**Thyrotropin releasing hormone degrading enzyme (TRHDE), Macaca mulatta**

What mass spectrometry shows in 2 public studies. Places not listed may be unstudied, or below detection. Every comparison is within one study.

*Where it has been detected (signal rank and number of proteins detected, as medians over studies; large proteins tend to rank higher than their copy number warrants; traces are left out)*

hippocampus; rank 3800 of 5800 (1 study)
supramarginal gyrus; rank 4300 of 6200 (1 study)

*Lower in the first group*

gestation day 110 vs day 85 [albumin-depleted amniotic fluid from pregnant rhesus macaques]: 1.6-fold (n=7)
gestation day 135 vs day 85 [albumin-depleted amniotic fluid from pregnant rhesus macaques]: 1.8-fold (n=7)